# ADH5 – S-(hydroxymethyl)glutathione dehydrogenase, Cavia porcellus

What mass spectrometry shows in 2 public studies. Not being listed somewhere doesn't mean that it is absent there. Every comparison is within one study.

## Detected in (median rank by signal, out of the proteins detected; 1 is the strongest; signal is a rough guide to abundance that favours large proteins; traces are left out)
- choroid; #640 of 6700 (1 study)
- retina; #680 of 6600 (1 study)
- sclera; #700 of 6100 (1 study)
- cochlea; #640 of 1300 (1 study)